Biliverdin reductase B (blvrb) in Danio rerio

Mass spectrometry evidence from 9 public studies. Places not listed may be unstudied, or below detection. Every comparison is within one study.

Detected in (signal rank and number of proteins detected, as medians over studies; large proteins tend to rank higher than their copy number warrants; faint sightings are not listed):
atrium: rank 260 of 5300 (1 study)
liver: rank 380 of 3000 (2 studies, 260 to 500)
ventricle: rank 630 of 5000 (1 study)
sperm: rank 660 of 4700 (1 study)
heart atrium: rank 330 of 830 (1 study)
eye: rank 610 of 2700 (1 study)
testis: rank 550 of 1100 (1 study)
PAC2 cells: rank 1400 of 6400 (1 study)
larva: rank 1700 of 6000 (1 study)
larval trunk: rank 3700 of 5700 (1 study)